Title: TG 56:10

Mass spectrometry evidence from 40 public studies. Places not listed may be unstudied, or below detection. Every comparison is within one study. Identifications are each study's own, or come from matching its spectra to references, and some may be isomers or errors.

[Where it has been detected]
• blood plasma (Homo sapiens)	11 studies
• liver (Mus musculus)	6 studies
• blood serum (Homo sapiens)	5 studies
• kidney (Mus musculus)	2 studies
• sciatic nerve (Mus musculus)	2 studies
• blood plasma (Mus musculus)	2 studies
• blood plasma (Rattus norvegicus)	2 studies
• Huh-7 Lok cells (Homo sapiens)	1 study
• BT-549 cells (Homo sapiens)	1 study
• hepatocytes (Homo sapiens)	1 study
• Hep3B cells (Homo sapiens)	1 study
• dorsal root ganglion (Mus musculus)	1 study
• epididymal adipose tissue (Mus musculus)	1 study
• cerebral cortex (Mus musculus)	1 study
• skeletal muscle (Mus musculus)	1 study
• blood serum (Mus musculus)	1 study
• MC38 tumor (Mus musculus)	1 study
• visceral adipose tissue (Mus musculus)	1 study
• liver tumor (Mus musculus)	1 study
• supraspinatus muscle (Rattus norvegicus)	1 study
• liver (Rattus norvegicus)	1 study
• blood serum (Rattus norvegicus)	1 study
• cultured cells (Trypanosoma brucei brucei)	1 study

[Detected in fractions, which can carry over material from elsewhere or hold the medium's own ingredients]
• corpus luteum, lipid droplets (Bos taurus)	1 study
• blood plasma, lipoprotein fractions (Mus musculus)	1 study

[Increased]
• high-fat diet vs control diet, at 16 weeks [blood plasma of male C57BL/6 mice]: 2.4x (n=10)
• GLA-rich borage oil meal vs control fat meal, both at 2 h [blood plasma of healthy adults in a meal-challenge crossover study]: 6.3x (n=20)
• GLA-rich borage oil meal vs control fat meal, both at 4 h [blood plasma of healthy adults in a meal-challenge crossover study]: 6.6x (n=20)
• 2 h after GLA-rich meal vs fasting baseline [blood plasma of healthy adults in a meal-challenge crossover study]: 3.9x (n=22)
• 2 h vs 0 h after a gamma-linolenic acid (borage oil) meal [blood plasma of healthy adult volunteers]: 2.9x (n=22)
• 4 h vs 0 h after a gamma-linolenic acid (borage oil) meal [blood plasma of healthy adult volunteers]: 4.6x (n=22)
• gamma-linolenic acid (borage oil) meal vs control-fat meal, 2 h after the meal [blood plasma of healthy adult volunteers]: 4.1x (n=20)
• gamma-linolenic acid (borage oil) meal vs control-fat meal, 4 h after the meal [blood plasma of healthy adult volunteers]: 4.6x (n=20)
• 2 h after GLA-rich borage oil meal vs before the meal [blood plasma of healthy adults]: 2.7x (n=22)
• 4 h after GLA-rich borage oil meal vs before the meal [blood plasma of healthy adults]: 3.7x (n=22)
• GLA-rich borage oil meal vs control fat meal, both 4 h after the meal [blood plasma of healthy adults]: 3.4x (n=20)
• 2 h vs 0 h after gamma-linolenic acid fat meal [blood plasma of healthy adults]: 4x (n=22)
• 4 h vs 0 h after gamma-linolenic acid fat meal [blood plasma of healthy adults]: 5x (n=22)
• gamma-linolenic acid fat meal vs control fat meal, 2 h after the meal [blood plasma of healthy adults]: 4.2x (n=20)
• gamma-linolenic acid fat meal vs control fat meal, 4 h after the meal [blood plasma of healthy adults]: 4.7x (n=20)
• GLA fat meal (4 h) vs control fat meal (4 h) [blood plasma of healthy adult volunteers]: 40x (n=20)
• 2 h after GLA fat meal vs baseline [blood plasma of healthy adult volunteers]: 24x (n=22)
• 4 h after GLA fat meal vs baseline [blood plasma of healthy adult volunteers]: 35x (n=22)
• 2 h vs 0 h after gamma-linolenic acid fat meal [blood plasma of healthy adult humans]: 7x (n=22)
• 4 h vs 0 h after gamma-linolenic acid fat meal [blood plasma of healthy adult humans]: 10x (n=22)
• gamma-linolenic acid fat meal vs control fat meal, at 2 h [blood plasma of healthy adult humans]: 7.3x (n=20)
• gamma-linolenic acid fat meal vs control fat meal, at 4 h [blood plasma of healthy adult humans]: 10x (n=20)
• GLA-rich borage oil meal vs control fat meal, 2 h after the meal [blood plasma of healthy adults]: 15x (n=20)
• GLA-rich borage oil meal vs control fat meal, 4 h after the meal [blood plasma of healthy adults]: 22x (n=20)
• 2 h after GLA-rich borage oil meal vs before the meal [blood plasma of healthy adults]: 14x (n=22)
• 4 h after GLA-rich borage oil meal vs before the meal [blood plasma of healthy adults]: 21x (n=22)
• enteral nutrition diet vs omnivore diet, day 5 [blood plasma of healthy adult volunteers]: 1.9x (n=9)
• eleostearic acid (25 µM, 8 h) vs vehicle, both with non-targeting siRNA [human BT-549 breast cancer cells]: 73x (n=3)
• eleostearic acid (25 µM, 8 h) vs vehicle, both with ACSL1 siRNA [human BT-549 breast cancer cells]: 35x (n=3)
• fish oil vs control [colon of rats]: 50x (n=3)
• fish oil vs no fish oil, both with AOM [colon of rats]: 46x (n=3)
• high-fat diet vs control diet, at 16 weeks [dorsal root ganglia of male C57BL/6 mice]: 3.3x (n=10)
• oleic acid (24 h) vs basal medium, in wild-type PNPLA3 cells [human Hep3B cells expressing wild-type PNPLA3]: 2.7x (n=12)
• oleic acid (24 h) vs basal medium, in PNPLA3(I148M) cells [human Hep3B cells expressing PNPLA3(I148M)]: 3.1x (n=12)
• maternal high-fat diet vs maternal control diet, offspring on control diet [liver of adult male C57BL/6 mice]: 7.9x (n=5)
• db/db diabetic vs db/m control [sciatic nerve of mice]: 2.2x (n=10)
• 10 days after rotator cuff tear vs before tear [left supraspinatus muscle of rats]: 5.1x (n=5)
• 60 days after rotator cuff tear vs before tear [left supraspinatus muscle of rats]: 11x (n=5)

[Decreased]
• lauric acid-rich diet vs normal chow, both with vehicle [plasma of female mice with experimental autoimmune encephalomyelitis]: 35x (n=9)
• after meal vs before meal, control low-fat diet [blood plasma of rats fed a low-fat control diet]: 2.6x (n=10)
• after meal vs before meal, high-fat diet [blood plasma of rats fed a high-fat diet]: 3.9x (n=10)
• high-fat diet vs low-fat control diet, before meal [blood plasma of rats fed a high-fat diet vs blood plasma of rats fed a low-fat control diet]: 2.6x (n=10)
• high-fat diet vs low-fat control diet, after meal [blood plasma of rats fed a high-fat diet vs blood plasma of rats fed a low-fat control diet]: 3.8x (n=10)
• MMV688776 (0.5 µM, 5 h) vs DMSO [cultured bloodstream-form Trypanosoma brucei brucei strain 427 cells]: 2.2x (n=3)
• MMV688796 (0.5 µM, 5 h) vs DMSO [cultured bloodstream-form Trypanosoma brucei brucei strain 427 cells]: 2.2x (n=3)
• MMV688958 (0.5 µM, 5 h) vs DMSO [cultured bloodstream-form Trypanosoma brucei brucei strain 427 cells]: 2x (n=4)
• MMV689028 (0.5 µM, 5 h) vs DMSO [cultured bloodstream-form Trypanosoma brucei brucei strain 427 cells]: 2.1x (n=4)
• diet reversal to 10% fat vs continued high-fat diet, at 24 weeks [dorsal root ganglia of male C57BL/6 mice]: 3.3x (n=10)
• aged (112 weeks) vs young (8 weeks) [liver of male C57BL/6J mice]: 1.9x (n=5)
• neonatal bisphenol A vs vehicle, measured at 70 days [liver of 70-day-old male Sprague Dawley rats]: 1.8x (n=5)
• macrophage Hif1a knockout vs wild type, maternal high-fat diet and control diet for offspring [liver of adult male C57BL/6 mice]: 9x (n=5)
• high fat diet vs control diet [visceral adipose tissue of C57BL/6 mice bearing MC38 tumors]: 2x (n=5)